## Mus musculus 2'-5'-oligoadenylate synthase-like protein 2 (Oasl2)

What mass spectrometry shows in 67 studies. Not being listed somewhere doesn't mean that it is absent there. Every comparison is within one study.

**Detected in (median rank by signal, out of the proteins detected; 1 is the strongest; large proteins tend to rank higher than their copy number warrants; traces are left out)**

- cornea [#580 of 880 (1 study)]
- small intestine [#1800 of 6000 (2 studies, 1400 to 2100)]
- spinal cord macrophages [#2100 of 8400 (1 study)]
- cortical thymic epithelial cells [#1300 of 2900 (1 study)]
- bone marrow-derived macrophages [#2000 of 6300 (6 studies, 1500 to 3000)]
- jejunum [#2200 of 7600 (2 studies, 1300 to 3000)]
- bone marrow-derived dendritic cells [#1300 of 2600 (1 study)]
- cecal submucosal edema [#1200 of 2100 (1 study)]
- colon [#2400 of 8200 (4 studies, 900 to 4600)]
- preosteoclasts [#2100 of 5600 (1 study)]
- large intestine [#2600 of 7300 (1 study)]
- liver sinusoidal endothelial cells [#2500 of 6500 (1 study)]
- cultured microglia [#2900 of 7000 (1 study)]
- immortalized bone marrow-derived macrophages [#2300 of 4400 (1 study)]
- dentate gyrus [#2700 of 4700 (1 study)]
- intestinal crypts [#2500 of 4100 (1 study)]
- fetal liver HSPCs [#2400 of 3800 (1 study)]
- small intestine epithelium [#2800 of 4900 (1 study)]
- colon epithelial cells [#3600 of 7300 (2 studies, 3100 to 4000)]
- intestinal epithelial cells [#3600 of 7300 (1 study)]
- blood myeloid cells [#3300 of 6000 (1 study)]
- pericytes [#3100 of 5000 (1 study)]
- fibroblasts [#3000 of 4800 (1 study)]
- lung neutrophils [#2800 of 4200 (1 study)]
- lung tumor [#3200 of 5500 (1 study)]
- ML-1 cells [#3700 of 7000 (1 study)]
- skin fibroblasts [#3300 of 5400 (1 study)]
- stomach [#3900 of 7100 (1 study)]
- lung [#4000 of 6600 (3 studies, 1500 to 4500)]
- peritoneal macrophages [#4500 of 6800 (1 study)]
- kidney [#4500 of 6800 (1 study)]
- thymus [#5100 of 7900 (2 studies, 4900 to 5300)]
- glomeruli [#6800 of 9700 (1 study)]

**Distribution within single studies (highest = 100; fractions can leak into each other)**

- cultured microglia 100
- small intestine 100, large intestine 53, stomach 30, bone marrow 28, down to spleen 21
- fractions of 4T1 cells: large extracellular vesicles 100, 2800 g pellet 58, small extracellular vesicles 25, blebbisomes 19

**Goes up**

- LPS and IL-4 (24 h) vs naive [CD19+ B cells sorted from lymph nodes of adult C57BL/6 mice]: 17-fold (n=3)
- GATA-2 -77 enhancer mutant vs wild type [FACS-sorted blood progenitor cells from mice]: 5-fold (n=3)
- methyl beta-cyclodextrin (24 h) vs vehicle [membrane fraction of bone marrow cells from INR leukemic mice cultured ex vivo]: 1.5-fold (n=3)
- Compound 27 Elovl1 inhibitor (5 days) vs vehicle [cytoplasmic fraction of bone marrow cells from INR leukemic mice co-cultured with bone marrow endothelial cells]: 4.5-fold (n=3)
- Compound 27 Elovl1 inhibitor (7 days) vs vehicle [membrane fraction of bone marrow cells from INR leukemic mice co-cultured with bone marrow endothelial cells]: 1.8-fold (n=3)
- LPS (10 ng/ml, 24 h) vs untreated [bone marrow-derived macrophages differentiated in vitro with M-CSF from C57BL/6J mice]: 2.9-fold (n=4)
- 24 h starvation vs untreated [cultured Kras-driven mouse cancer cells (PMXS vector control line)]: 1.3-fold (n=3)
- wild-type C. rodentium-attached cells (6 dpi) vs uninfected [EpCAM+ colonic epithelial cells sorted from distal colon of C57BL/6 mice]: 1.5-fold (n=3)
- CRM12 C. rodentium-attached cells (6 dpi) vs uninfected [EpCAM+ colonic epithelial cells sorted from distal colon of C57BL/6 mice]: 1.3-fold (n=3)
- treated vs untreated [distal colon of mice]: 2-fold (n=8)
- Clpp knockout vs control, both with non-targeting siRNA [immortalized mouse embryonic fibroblasts]: quantified only in CLPP KO (n=3)
- Lrrc58 siRNA B vs scramble siRNA [primary hepatocytes isolated from mouse liver, cultured]: 1.5-fold (n=5)
- LPS (24 h) vs untreated, in wild type cells [immortalized adult-derived mouse microglial (IMG) cells]: 27-fold (n=3)
- LPS (24 h) vs untreated, in Kdm5b knockout cells [immortalized adult-derived mouse microglial (IMG) cells]: quantified only in KO LPS (n=3)
- Pam3CSK4 (100 ng/mL, 6 h) vs untreated [immortalized bone-marrow-derived macrophages from mice]: 2.1-fold (n=3)
- extracellular Kdo2-lipid A (1 ng/mL, 24 h) vs untreated [immortalized bone-marrow-derived macrophages from mice]: 2.4-fold (n=3)
- Pam3CSK4 priming then transfected Kdo2-lipid A vs untreated [immortalized bone-marrow-derived macrophages from mice]: 3.7-fold (n=3)
- Pam3CSK4 priming then transfected lipid IVa vs untreated [immortalized bone-marrow-derived macrophages from mice]: 2-fold (n=3)
- wild-type Citrobacter rodentium infection vs uninfected [intestinal epithelial cells isolated from the colon of mice]: 1.6-fold (n=2)
- Mycobacterium tuberculosis infection (MOI 5, 24 h) vs uninfected [J774.2 mouse macrophage cells]: 3.3-fold (n=3)
- Slc6a6 (TauT) knockout vs wild type [Lin-negative leukemia stem cells sorted from spleens of leukemic mice]: 4.1-fold (n=5)
- CDAHFD vs regular chow [liver of mice]: 2.5-fold (n=6)
- CGI-58 ASO vs control ASO, both on CDAHFD [liver of mice fed a choline-deficient, L-amino acid-defined, high-fat diet]: 1.9-fold (n=6)
- hepatocyte Tsc1 knockout with RagA GTP vs wild type [livers of adult female mice after 24 h fasting]: 1.3-fold (n=4)
- hepatocyte-specific Atg7 knockout vs control [cytoplasmic fraction of livers from 3-month-old C57BL/6 mice]: 22-fold
- LPS (100 ng/ml, 24 h) vs untrained [macrophages differentiated in culture from mouse Hoxb8 progenitors with M-CSF]: 7.3-fold (n=4)
- poly(I:C) (10 µg/ml, 24 h) vs untrained [macrophages differentiated in culture from mouse Hoxb8 progenitors with M-CSF]: 7.3-fold (n=4)
- siRNA knockdown vs negative control siRNA [cultured NG2-positive pericytes from mouse skin]: 2.5-fold (n=3)
- LPS vs untreated, in ROSA control knockout cells [RAW264.7-Dox-Cas9 mouse macrophage cells with Cas9 induced by doxycycline]: 25-fold (n=3)

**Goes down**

- Acly shRNA knockdown vs control [mouse C3H10T1/2 cells]: 6.2-fold (n=3)
- CD3/CD28 stimulation for 48 h vs not stimulated, Foxk1 knockout [CD8+ T cells from wild-type mice]: quantified only in KO unstimulated (n=4)
- Lonp1 siRNA knockdown vs non-targeting siRNA, both in Clpp knockout cells [immortalized mouse embryonic fibroblasts]: quantified only in CLPP KO (n=3)
- Kdm5b knockout pool vs wild type, both with LPS for 24 h [immortalized adult-derived mouse microglial (IMG) cells]: 2.8-fold (n=3)
- liver-specific Lonp1 knockout vs wild type [liver of mice]: 2.5-fold (n=3)
- cold (5 °C) vs thermoneutral (30 °C), 3 weeks [subcutaneous white adipose tissue of male C57BL/6J mice]: 1.5-fold (n=5)

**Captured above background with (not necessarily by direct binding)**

- wild-type SFPQ pull-down vs empty vector [co-immunoprecipitations from mouse N2A cells expressing HA-tagged human SFPQ variants or empty vector]: 2.9-fold (n=4)
- altSFPQ pull-down vs empty vector [co-immunoprecipitations from mouse N2A cells expressing HA-tagged human SFPQ variants or empty vector]: 3-fold (n=4)
- NLS-truncated SFPQ pull-down vs empty vector [co-immunoprecipitations from mouse N2A cells expressing HA-tagged human SFPQ variants or empty vector]: 3.3-fold (n=4)